PUP1 Proteasome subunit beta type-2 in Saccharomyces cerevisiae [P25043]

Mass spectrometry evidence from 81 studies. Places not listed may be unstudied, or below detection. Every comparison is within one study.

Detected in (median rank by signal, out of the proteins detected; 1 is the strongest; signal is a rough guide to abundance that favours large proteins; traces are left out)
- meiotic cells; no. 880 of 2600 (1 study)
- cultured cells; no. 980 of 3200 (74 studies, middle half 750 to 1200)

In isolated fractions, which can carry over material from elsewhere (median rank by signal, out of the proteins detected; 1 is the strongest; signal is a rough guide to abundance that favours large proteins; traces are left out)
- cultured cells, crude membranes; no. 710 of 3500 (1 study)
- cultured cells, cytosol; no. 640 of 2600 (1 study)
- cultured cells, carbonate-washed membranes; no. 730 of 2900 (1 study)
- cultured cells, soluble fraction; no. 740 of 2700 (1 study)
- cultured cells, chromatin; no. 1300 of 4600 (1 study)

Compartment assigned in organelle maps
- proteasome; yeast cells
- proteasome catalytic subunit; yeast cells

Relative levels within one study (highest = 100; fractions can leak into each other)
- fractions of cultured cells: whole 100, crude membranes 48, carbonate-washed membranes 48, ER membranes, Rtn1 immunoisolation 41
- fractions of cultured cells: 100 kDa filter retentate 100
- fractions of cultured cells: cytosol 100, 1,000 g pellet 52, 3,000 g pellet 43, 6,000 g pellet 34, down to 24,000 g pellet 25

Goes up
- Saccharomyces cerevisiae chemostat cultures at dilution rate 0.2 per hour | nitrogen limitation (C/N 50) vs carbon limitation | 1.7-fold (n=2)
- Saccharomyces cerevisiae cells | 42 °C for 60 min vs 25 °C, Hsf1-depleted Msn2/4-deleted cells | 1.6-fold (n=3)
- Saccharomyces cerevisiae cells | 37 °C for 60 min vs 25 °C, Hsf1-depleted Msn2/4-deleted cells | 1.7-fold (n=3)
- Saccharomyces cerevisiae cells | Hsf1 depletion with Msn2/Msn4 deletion vs wild type, at 37 °C for 60 min | 2.6-fold (n=3)
- Saccharomyces cerevisiae anchor-away strain cells | 42 °C for 30 min vs 25 °C, control strain | 1.5-fold (n=3)
- Saccharomyces cerevisiae anchor-away strain cells | 42 °C for 30 min vs 25 °C, Hsf1-depleted Msn2/4-deleted cells | 2.1-fold (n=3)
- haploid Saccharomyces cerevisiae cells grown in SCD medium | prior heat shock vs no heat shock, 1 h glucose starvation | 1.9-fold (n=4)

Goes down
- whole cells of Saccharomyces cerevisiae strain BY4741 | oleate vs glucose as carbon source | 1.6-fold (n=4)

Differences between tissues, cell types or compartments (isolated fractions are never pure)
- Saccharomyces cerevisiae cells expressing Elo3 bait grown in SCD complete medium | Elo3-isolated ER membranes vs whole cell lysate | 1.8-fold lower (n=3)
- Saccharomyces cerevisiae cells expressing Rtn1 bait grown in SCD complete medium | Rtn1-isolated ER membranes vs whole cell lysate | 1.7-fold lower (n=3)

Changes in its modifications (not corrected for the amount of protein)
- S5 phosphorylation (P25043): Saccharomyces cerevisiae cells grown in synthetic dextrose complete medium | rapamycin for 1 h vs untreated, in npr1 deletion cells | 2-fold lower (n=3)